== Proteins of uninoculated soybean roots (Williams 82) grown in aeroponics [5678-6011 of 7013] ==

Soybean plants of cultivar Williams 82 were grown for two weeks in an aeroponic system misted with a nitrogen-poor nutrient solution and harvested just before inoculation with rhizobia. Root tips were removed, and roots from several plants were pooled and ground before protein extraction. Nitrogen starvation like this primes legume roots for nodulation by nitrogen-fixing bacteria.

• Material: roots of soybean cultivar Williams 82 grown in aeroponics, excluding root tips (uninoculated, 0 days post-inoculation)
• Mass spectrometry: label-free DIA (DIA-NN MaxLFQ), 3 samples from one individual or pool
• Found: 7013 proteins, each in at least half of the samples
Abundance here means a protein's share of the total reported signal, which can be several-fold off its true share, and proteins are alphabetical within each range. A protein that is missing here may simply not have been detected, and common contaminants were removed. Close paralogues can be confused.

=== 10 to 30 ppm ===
• A0A0R0F7N6 Flowering time control protein FCA
• A0A0R0F8D6 Xyloglucan endotransglucosylase/hydrolase
• A0A0R0FCD1 Phosphoglycolate phosphatase
• A0A0R0FIF0 glucan endo-1,3-beta-D-glucosidase
• A0A0R0FT77 BRO1 domain-containing protein
• A0A0R0FYP1 LEC14B homolog
• A0A0R0G9A6 E3 ubiquitin protein ligase
• A0A0R0GC11 Homeobox protein knotted-1-like 3
• A0A0R0GFW0 glucan endo-1,3-beta-D-glucosidase
• A0A0R0GHN5 Myosin-12
• A0A0R0GNJ9 Cytokinin riboside 5'-monophosphate phosphoribohydrolase
• A0A0R0GPH8 FAM91 C-terminal domain-containing protein
• A0A0R0GQZ5 Uncharacterized protein
• A0A0R0GUA3 Dethiobiotin synthase
• A0A0R0GXI8 Hydrolase family protein / HAD-superfamily protein
• A0A0R0H786 USP domain-containing protein
• A0A0R0HD40 Multiple organellar RNA editing factor 1, mitochondrial
• A0A0R0HY16 Short-chain dehydrogenase TIC 32, chloroplastic
• A0A0R0I9V5 Protein kinase domain-containing protein
• A0A0R0IC68 Transmembrane protein
• A0A0R0ICC7 non-specific serine/threonine protein kinase
• A0A0R0IEZ1 DUF668 domain-containing protein
• A0A0R0IMG0 RRM domain-containing protein
• A0A0R0IR25 C2H2-type domain-containing protein
• A0A0R0IR68 Uncharacterized protein
• A0A0R0IZX1 Pantothenate kinase 2
• A0A0R0J304 RCC1-like domain-containing protein
• A0A0R0J834 RRM domain-containing protein
• A0A0R0JFW9 Pathogen-related protein
• A0A0R0JLB2 Globin family profile domain-containing protein
• A0A0R0KHI1 Ufm1-specific protease
• A0A0R0KVM9 CSC1/OSCA1-like 7TM region domain-containing protein
• A0A0R0LAI5 Transcription factor
• A0A0R0LDC9 RNA polymerase II-associated protein 1 C-terminal domain-containing protein
• A0A0R4J2H1 Terpene cyclase/mutase family member
• A0A0R4J3C5 alanine--glyoxylate transaminase
• Ahas2 Acetolactate synthase [I1KC25]
• AMT3.1 Ammonium transporter [I1K536]
• C6SVF2 Ribonucloprotein
• C6SX89 Autophagy-related protein
• C6SYR1 Transcription initiation factor TFIID subunit 9
• C6T0J4 Protein FAM136A
• C6TGX5 MPBQ/MBSQ family SAM-binding methyltransferase profile domain-containing protein
• C6TJL2 PCI domain-containing protein
• GLYMA_01G032300 Uncharacterized protein [I1J5B2]
• GLYMA_01G149900 Uncharacterized protein [I1J838]
• GLYMA_01G175900 Uncharacterized protein [I1J8W2]
• GLYMA_01G204300 PPIase cyclophilin-type domain-containing protein [I1J9Q2]
• GLYMA_01G233300 Stromal processing peptidase, chloroplastic [I1JAM9]
• GLYMA_02G047800 40S ribosomal protein S4 [A0A0R4J2M7]
• GLYMA_02G073100 G-patch domain-containing protein [A0A368UIJ4]
• GLYMA_02G082800 BZIP domain-containing protein [I1JDF7]
• GLYMA_02G207700 Transmembrane protein 208 homolog [I1JGU0]
• GLYMA_03G098900 Enoyl reductase (ER) domain-containing protein [I1JMF7]
• GLYMA_03G099800 LisH domain-containing protein [A0A368UIE2]
• GLYMA_04G055900 Ferredoxin-like protein [I1JU13]
• GLYMA_05G227700 Protein phosphatase 1 regulatory subunit pprA [I1K5Y3]
• GLYMA_06G141700 Transcription elongation factor [I1KB67]
• GLYMA_06G221900 Heme oxygenase 1 [I1KDF1]
• GLYMA_06G309800 TAFII55 protein conserved region domain-containing protein [K7KYE0]
• GLYMA_07G189500 Major facilitator superfamily (MFS) profile domain-containing protein [A0A0R0J555]
• GLYMA_07G210800 RRM domain-containing protein [I1KLY0]
• GLYMA_08G108600 HSF-type DNA-binding domain-containing protein [I1KS63]
• GLYMA_08G118900 glutathione transferase [A0A0R0IQJ4]
• GLYMA_08G265300 RRM domain-containing protein [A0A0R0IT41]
• GLYMA_08G296800 alpha-amylase [A0A0R0IUQ7]
• GLYMA_08G349200 Acyl-[acyl-carrier-protein] hydrolase [A0A0R0J2I4]
• GLYMA_09G124600 Caleosin [A0A0R0I7K9]
• GLYMA_09G185800 SWIRM domain-containing protein [A0A0R0IKB1]
• GLYMA_09G186400 Uncharacterized protein [I1L4D9]
• GLYMA_09G206500 RBR-type E3 ubiquitin transferase [K7LF33]
• GLYMA_10G122300 Expansin B protein [I1LAH2]
• GLYMA_10G152200 Uncharacterized protein [A0A0R0HTY5]
• GLYMA_10G167800 Ammonium transporter [I1LBS5]
• GLYMA_10G258500 40S ribosomal protein S29 [A0A0R0I6D2]
• GLYMA_10G294300 Uncharacterized protein [I1LFH2]
• GLYMA_11G085100 SAC domain-containing protein [A0A0R0HDW2]
• GLYMA_11G120300 Dolichyl-diphosphooligosaccharide--protein glycosyltransferase 48 kDa subunit [I1LJG4]
• GLYMA_11G250500 REF/SRPP-like protein [I1LN79]
• GLYMA_12G072100 Tetraspanin-3 [A0A0R0HCI1]
• GLYMA_12G072500 arogenate dehydratase [K7LTH7]
• GLYMA_13G193700 BZIP transcription factor [A0A0R0GZ65]
• GLYMA_14G000900 Major facilitator superfamily (MFS) profile domain-containing protein [A0A0R0G755]
• GLYMA_14G040400 Exonuclease domain-containing protein [I1M796]
• GLYMA_15G052000 STAS domain-containing protein [A0A0R0FWM1]
• GLYMA_15G232700 TIR domain-containing protein [K7MDD3]
• GLYMA_15G243300 Cytochrome P450 [A0A0R0GF97]
• GLYMA_16G103700 CobW/HypB/UreG nucleotide-binding domain-containing protein [A0A0R0FNZ5]
• GLYMA_17G019400 Glycosyltransferase [I1MRA8]
• GLYMA_17G141800 Uncharacterized protein [I1MV13]
• GLYMA_17G183500 Transmembrane protein 70, mitochondrial [I1MW40]
• GLYMA_18G184900 Fe2OG dioxygenase domain-containing protein [A0A368UHH9]
• GLYMA_18G208300 Glycosyltransferase [I1N337]
• GLYMA_18G279800 Uncharacterized protein [I1N4W1]
• GLYMA_19G151500 Coiled-coil domain-containing protein 115 [A0A368UHC5]
• GLYMA_19G210500 Uncharacterized protein [I1NB53]
• GLYMA_19G226600 Pyrrolidone-carboxylate peptidase [I1NBP3]
• GLYMA_20G140100 Cysteine-rich receptor-like protein kinase 10 [I1NG82]
• GLYMA_20G219800 Protein pelota homolog [I1NIJ9]
• GSTT1 Theta class glutathione S-transferase [K7KS35]
• HDT6 C2H2-type domain-containing protein [I1NAI9]
• HIUH Hydroxyisourate hydrolase [Q8S3J3]
• I1J9Q1 non-specific serine/threonine protein kinase
• I1JCG9 DUF7792 domain-containing protein
• I1JG92 Glycosyltransferase STELLO1
• I1JJL0 GBF-interacting protein 1 N-terminal domain-containing protein
• I1JLS1 mRNA guanylyltransferase
• I1JUD9 Uncharacterized protein
• I1K658 Protein kinase domain-containing protein
• I1KDB7 GPI-anchor transamidase
• I1KGQ1 Ubiquitin-specific protease family C19-related protein
• I1KJM6 sterol 14alpha-demethylase
• I1KMB2 Peroxisomal ATPase PEX1
• I1KNI0 PB1 domain-containing protein
• I1KQH7 Pre-mRNA-splicing factor SPF27 homolog
• I1KSZ2 RRM domain-containing protein
• I1KUB0 Ubiquinol-cytochrome c chaperone domain-containing protein
• I1KUK8 Protein RETICULATA-RELATED 1, chloroplastic
• I1KVX9 Vacuolar protein-sorting-associated protein 36
• I1KW89 SAC domain-containing protein
• I1KXK6 Splicing factor subunit
• I1KYG8 Uncharacterized protein
• I1KZH6 non-specific serine/threonine protein kinase
• I1L0T4 Glycoside hydrolase family 19 catalytic domain-containing protein
• I1L5T4 RRM domain-containing protein
• I1LCG9 Pre-mRNA-processing factor 17
• I1LD36 EF-hand domain-containing protein
• I1LG05 RING-type E3 ubiquitin transferase
• I1LJ18 HECT-type E3 ubiquitin transferase
• I1LN94 EngC GTPase domain-containing protein
• I1LTZ9 Homeobox domain-containing protein
• I1LUZ8 Uncharacterized protein
• I1LX67 protein-serine/threonine phosphatase
• I1M130 3-dehydrosphinganine reductase
• I1MJF8 YTH domain-containing family protein
• I1MRR0 Protein kinase domain-containing protein
• I1MSG8 cytokinin dehydrogenase
• I1MTH6 Peroxisomal membrane protein PEX14
• I1N8W8 Protein FATTY ACID EXPORT 1, chloroplastic
• I1NHI7 VHS domain-containing protein
• I1NJE1 SAP domain-containing protein
• K7KAE3 ABC transporter B family member 25, mitochondrial
• K7KI89 protein-serine/threonine phosphatase
• K7L2W8 DUF4005 domain-containing protein
• K7LCB5 SAC domain-containing protein
• K7LT69 Bromo domain-containing protein
• K7M043 BSD domain-containing protein
• K7MEV9 Polymerase nucleotidyl transferase domain-containing protein
• LOC100305468 Uncharacterized protein [C6SV70]
• LOC100305720 LIM zinc-binding domain-containing protein [C6SWD0]
• LOC100499864 HTH cro/C1-type domain-containing protein [C6SXJ2]
• LOC100500495 Succinate dehydrogenase assembly factor 2, mitochondrial [C6T1X3]
• LOC100527005 EF-hand domain-containing protein [C6T303]
• LOC100527380 Calcineurin B-like protein [I1K0X0]
• LOC100775232 Rab-GAP TBC domain-containing protein [I1LFH6]
• LOC100775397 Tudor domain-containing protein [K7LB94]
• LOC100775597 Pirin-like protein [I1N5F6]
• LOC100775952 Transmembrane protein 245 [I1N084]
• LOC100776140 ENTH domain-containing protein [I1N5E8]
• LOC100776581 J domain-containing protein [I1M488]
• LOC100776622 Glutamyl-tRNA(Gln) amidotransferase subunit A, chloroplastic/mitochondrial [I1KY45]
• LOC100777111 J domain-containing protein [I1KBN1]
• LOC100777154 ADP,ATP carrier protein [I1KVA8]
• LOC100777356 Methyltransferase [K7LDX5]
• LOC100777777 DNA/pantothenate metabolism flavoprotein C-terminal domain-containing protein [C6TI98]
• LOC100777927 ATPase inhibitor [C6TBX7]
• LOC100778545 eIF-2B GDP-GTP exchange factor subunit beta [I1M2R6]
• LOC100778611 Methyltransferase [I1JE40]
• LOC100778778 Amine oxidase domain-containing protein [I1L1H1]
• LOC100778940 SAM domain-containing protein [I1KZ55]
• LOC100779030 EIPR1-like beta-propeller domain-containing protein [I1JSW6]
• LOC100779149 Vacuolar protein sorting-associated protein 51 homolog [K7K5W8]
• LOC100779254 Fe-S metabolism associated domain-containing protein [I1KI20]
• LOC100779358 Protein arginine methyltransferase NDUFAF7 [I1LIR1]
• LOC100780083 Calcium uniporter protein [K7LR85]
• LOC100780122 Coatomer subunit delta [I1LQ07]
• LOC100780597 3-methyl-2-oxobutanoate dehydrogenase (2-methylpropanoyl-transferring) [I1JM18]
• LOC100780831 Protein kinase domain-containing protein [I1K5D9]
• LOC100781406 guanylate kinase [I1MFD0]
• LOC100781583 Protein kinase domain-containing protein [I1M647]
• LOC100781955 Protein kinase domain-containing protein [I1KJH1]
• LOC100782461 RecQ mediated genome instability protein 1 OB-fold domain-containing protein [I1KD84]
• LOC100782785 Uncharacterized protein [I1JYH6]
• LOC100782872 Uncharacterized protein [I1KRN5]
• LOC100783155 DNA ligase [I1LR88]
• LOC100783484 Mediator of RNA polymerase II transcription subunit 14 [I1NC98]
• LOC100783509 Calcium-transporting ATPase [K7KI34]
• LOC100783752 Nuclear pore complex protein NUP35 [C6TDQ3]
• LOC100784244 MI domain-containing protein [I1K072]
• LOC100784481 Translocation protein SEC62 [I1KYS8]
• LOC100785017 Histidine kinase/HSP90-like ATPase domain-containing protein [I1J675]
• LOC100785042 Non-haem dioxygenase N-terminal domain-containing protein [I1JI97]
• LOC100785136 K Homology domain-containing protein [K7KU23]
• LOC100785163 Serine decarboxylase [I1MDT8]
• LOC100785582 galactinol--sucrose galactosyltransferase [I1JJM7]
• LOC100785792 Vesicle tethering protein Uso1/P115-like head domain-containing protein [I1N6Z5]
• LOC100785909 Choline monooxygenase, chloroplastic [I1MSJ9]
• LOC100786072 RRM domain-containing protein [I1KYT2]
• LOC100786231 Homeobox domain-containing protein [I1J907]
• LOC100787097 aspartate carbamoyltransferase [I1M6N8]
• LOC100787300 Transmembrane 9 superfamily member [I1KSR1]
• LOC100787893 Fe2OG dioxygenase domain-containing protein [I1N4Q4]
• LOC100787917 AAA+ ATPase domain-containing protein [I1N614]
• LOC100788421 Pyruvate phosphate dikinase AMP/ATP-binding domain-containing protein [K7MS29]
• LOC100789164 P-type Cu(+) transporter [I1N912]
• LOC100789509 Glutamate dehydrogenase [C6TDZ0]
• LOC100789756 Replication protein A C-terminal domain-containing protein [I1M9R5]
• LOC100789851 FG-GAP repeat-containing protein [I1LHX1]
• LOC100789861 DUF4057 domain-containing protein [K7LS61]
• LOC100789920 Glucose-1-phosphate adenylyltransferase [A0A0R0JH94]
• LOC100790734 EF-hand domain-containing protein [I1JN81]
• LOC100791000 Lipoxygenase [I1MK14]
• LOC100791430 CG-1 domain-containing protein [K7MP75]
• LOC100791695 Uncharacterized protein [I1MAV8]
• LOC100792149 Glycosyltransferase [I1N671]
• LOC100792351 Peroxidase [I1NCW3]
• LOC100792467 Uncharacterized protein [I1N0P5]
• LOC100792747 NAD-dependent epimerase/dehydratase domain-containing protein [A0A0R0JLI3]
• LOC100793152 Virilizer N-terminal domain-containing protein [K7K9K2]
• LOC100793162 GRAM domain-containing protein [I1N1L7]
• LOC100793492 GLTSCR protein conserved domain-containing protein [I1L5G8]
• LOC100793600 Uncharacterized protein [I1KBU7]
• LOC100793715 glucan endo-1,3-beta-D-glucosidase [A0A0R0FEM3]
• LOC100794117 Uncharacterized protein [I1K9W9]
• LOC100794168 FHA domain-containing protein [K7L8U3]
• LOC100794184 Uncharacterized protein [I1J8S7]
• LOC100794411 peptidylprolyl isomerase [A0A0R0KGG4]
• LOC100794675 RRM domain-containing protein [I1MFG7]
• LOC100794881 RRM domain-containing protein [I1MJS7]
• LOC100795243 NERD domain-containing protein [I1JAN1]
• LOC100795783 WEB family protein [I1JAN2]
• LOC100796096 Glycosyltransferase [I1KYQ1]
• LOC100796656 ENTH domain-containing protein [K7LDE5]
• LOC100796897 Glycerol-3-phosphate dehydrogenase [I1LL78]
• LOC100797040 Glutathione hydrolase [A0A0R0EUL8]
• LOC100797135 Protein KTI12 homolog [I1KIA5]
• LOC100797241 30S ribosomal protein S9 [I1LIK9]
• LOC100797294 Anthocyanin acyltransferase [I1M3Y1]
• LOC100797982 shikimate kinase [I1JY84]
• LOC100798198 Cullin family profile domain-containing protein [I1LWJ8]
• LOC100798661 UBA domain-containing protein [K7MZE5]
• LOC100799062 EF-hand domain-containing protein [K7M290]
• LOC100799102 Exocyst subunit Exo70 family protein [I1KWE6]
• LOC100799217 Uncharacterized protein [I1NHP3]
• LOC100800572 Signal recognition particle receptor subunit beta [I1JC42]
• LOC100800961 Condensin complex subunit 1 C-terminal domain-containing protein [K7MZ41]
• LOC100801303 Glycosyltransferase [I1JMA7]
• LOC100802159 protein-serine/threonine phosphatase [I1MSE4]
• LOC100802162 Golgin-84 [I1J4K3]
• LOC100802340 Protease Do-like PDZ domain-containing protein [I1KZS0]
• LOC100802876 Bacterial surface antigen (D15) domain-containing protein [I1JIF2]
• LOC100803269 Serine/threonine-protein phosphatase 4 regulatory subunit 2 [C6TEN3]
• LOC100803570 Uncharacterized protein [K7MNM1]
• LOC100803793 Protein transport protein SEC23 [I1JMB0]
• LOC100804685 J domain-containing protein [I1NA82]
• LOC100804792 Helicase ATP-binding domain-containing protein [I1KZI0]
• LOC100804827 FYVE-type domain-containing protein [I1MS22]
• LOC100805223 Sec39 domain-containing protein [K7KLV4]
• LOC100805279 Glycosyltransferase [I1MAV1]
• LOC100805371 Phosphatidylinositol 4-phosphate 5-kinase [I1L919]
• LOC100805378 Abscisic acid receptor PYL4 [K7MTN5]
• LOC100805441 SH3 domain-containing protein [I1K661]
• LOC100805491 Cullin family profile domain-containing protein [I1MF26]
• LOC100805519 Small ribosomal subunit protein eS1 [I1JAS0]
• LOC100806128 tRNA (guanine-N(7)-)-methyltransferase [I1JUQ6]
• LOC100806342 Glycosyl hydrolase family 13 catalytic domain-containing protein [K7KU93]
• LOC100806590 MPN domain-containing protein [A0A0R4J5N9]
• LOC100806622 CCDC22 coiled-coil domain-containing protein [I1N086]
• LOC100806812 Malonyl-CoA:ACP transacylase (MAT) domain-containing protein [I1LLS4]
• LOC100807048 Uncharacterized protein [I1LXB0]
• LOC100807069 Serine/threonine-protein phosphatase [C6TAQ1]
• LOC100807107 AIG1-type G domain-containing protein [A0A0R0IRU4]
• LOC100807738 XS domain-containing protein [I1K559]
• LOC100808213 G domain-containing protein [I1L837]
• LOC100808583 RRM domain-containing protein [I1N446]
• LOC100808790 40S ribosomal protein S26 [A0A0R4J3A8]
• LOC100808915 Cytochrome P450 71D8 [I1JFJ4]
• LOC100809293 Uncharacterized protein [I1LJ29]
• LOC100809517 GATA transcription factor 25 [I1JV86]
• LOC100810238 PWI domain-containing protein [I1LQL7]
• LOC100810465 AB hydrolase-1 domain-containing protein [C6TLG3]
• LOC100810477 GYF domain-containing protein [K7MFC0]
• LOC100810590 H15 domain-containing protein [C6TI08]
• LOC100810758 Calcium-transporting ATPase [I1JTQ7]
• LOC100811024 Reticulon-like protein [C6TGW1]
• LOC100811080 Cytochrome P450 98A2 [I1JN04]
• LOC100811494 t-SNARE coiled-coil homology domain-containing protein [I1K912]
• LOC100811545 DNA replication licensing factor MCM3 [I1KRF9]
• LOC100811898 FAD-binding PCMH-type domain-containing protein [K7K4A7]
• LOC100811998 Protein RETICULATA-RELATED 4, chloroplastic [I1LPA6]
• LOC100812004 Vacuolar protein 14 C-terminal Fig4-binding domain-containing protein [I1K5K6]
• LOC100812009 BTB domain-containing protein [I1NE75]
• LOC100812031 alpha,alpha-trehalose-phosphate synthase (UDP-forming) [I1KCI1]
• LOC100812076 C-CAP/cofactor C-like domain-containing protein [I1KT06]
• LOC100812079 Protein VACUOLELESS1 [I1KY00]
• LOC100812173 Histone-lysine N-methyltransferase, H3 lysine-9 specific SUVH1 [I1JVX0]
• LOC100812523 Patatin [I1LHF4]
• LOC100812761 DNA-directed RNA polymerase subunit beta [A0A0R0GQW5]
• LOC100813428 Thaumatin-like protein [I1N612]
• LOC100813702 RRM domain-containing protein [I1KYJ6]
• LOC100814102 C2 domain-containing protein [I1JJG2]
• LOC100814141 Cell division cycle protein 48 homolog [I1NAA5]
• LOC100814240 Protein SCAR [K7K3J6]
• LOC100814667 ABC transporter B family member 1 [I1NAB2]
• LOC100814818 Beta-hexosaminidase [I1LFD4]
• LOC100815703 Inositol-1,3,4-trisphosphate 5/6-kinase [I1MZD1]
• LOC100815858 non-specific serine/threonine protein kinase [I1L0Q6]
• LOC100815890 Fe2OG dioxygenase domain-containing protein [K7LGR6]
• LOC100816697 EF-hand domain-containing protein [I1KWD9]
• LOC100817321 non-specific serine/threonine protein kinase [I1LGB8]
• LOC100817530 sulfate adenylyltransferase [I1NGL3]
• LOC100818066 Flavin-containing monooxygenase [I1JZL5]
• LOC100818363 K Homology domain-containing protein [A0A0R0HNU9]
• LOC100818365 Peptidase A1 domain-containing protein [I1JS04]
• LOC100818485 CASP-like protein [I1MLX0]
• LOC100818518 Branchpoint-bridging protein [I1L5P7]
• LOC100818528 LisH domain-containing protein [K7K780]
• LOC100818828 type I protein arginine methyltransferase [I1MGL5]
• LOC100818855 Uncharacterized protein [C6TAH8]
• LOC100818972 HECT-type E3 ubiquitin transferase [I1K6Z1]
• LOC100819389 Uncharacterized protein [K7K483]
• LOC100819714 Glycine cleavage system P protein [I1M923]
• LOC100819973 Carboxypeptidase [A0A0R0KQK3]
• LOC100819985 Alpha-L-fucosidase [A0A0R0ELP2]
• LOC100820062 Annexin [C6THM2]
• LOC100820077 Uncharacterized protein [I1KKN0]
• LOC102665888 Sm-like protein LSM2 [C6SWL3]
• LOC106795489 BED-type domain-containing protein [K7M039]
• LOC114574126 PHP [I1LFW0]
• LOC547694 Lipoxygenase [A0A0R0IVM8]
• LOC732594 Abscisic stress ripening-like protein [Q2TUW1]
• LOC732598 Endoglucanase [I1K6A1]
• RAR1-2 Cysteine and histidine-rich domain-containing protein RAR1 [C6TET2]
• RPL37 Ribosomal protein L37 [Q6SPR2]